# Tb927.9.4680 (Eukaryotic initiation factor 4A-1) in Trypanosoma brucei

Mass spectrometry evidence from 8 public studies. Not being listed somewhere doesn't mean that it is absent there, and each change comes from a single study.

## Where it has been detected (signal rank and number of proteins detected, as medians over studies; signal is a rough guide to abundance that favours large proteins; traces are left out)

bloodstream form | no. 51 of 3900 (1 study)
cultured cells | no. 72 of 3700 (4 studies, 42 to 120)

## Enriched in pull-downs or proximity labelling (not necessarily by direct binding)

PABP1-TurboID pull-down vs untagged wild-type control — streptavidin pull-downs of biotinylated proteins from Trypanosoma brucei bloodstream-form cells — quantified only in PABP1 bait (n=3)
TbVPS23 pull-down vs untagged control pull-down — anti-GFP pull-downs from cryomilled Trypanosoma brucei cells — 2.9-fold (n=2)
HA-EIF4AI DQAD pull-down vs control beads with parental extract — anti-HA pull-downs from cytoplasmic extracts of Trypanosoma brucei procyclic cells — 2.8-fold (n=3)